## gcvT, Aminomethyltransferase in Bordetella pertussis

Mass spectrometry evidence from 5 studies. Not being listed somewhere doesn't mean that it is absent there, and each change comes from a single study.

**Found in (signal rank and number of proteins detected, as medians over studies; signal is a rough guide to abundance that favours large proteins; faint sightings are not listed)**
- cultured cells  rank 170 of 1500 (3 studies, 53 to 480)

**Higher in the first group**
- iron-depleted vs iron-replete medium, wild type [Bordetella pertussis Tohama I cultured in Steiner-Scholte medium]: quantified only in WT iron-depleted (n=4)
- 18 h 45 min vs 12 h of batch culture [Bordetella pertussis Tohama I cells from batch bioreactor cultures in chemically defined Stainer-Scholte-derived medium]: 1.5x (n=3)

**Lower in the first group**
- hfq deletion vs wild type, both in iron-depleted medium [Bordetella pertussis Tohama I cultured in Steiner-Scholte medium]: 3.2x (n=4)
- JN1 rplN 5'-UTR mutant vs wild type [TCA-precipitated culture supernatant of Bordetella pertussis Tohama I grown in Stainer-Scholte medium]: 1.6x (n=3)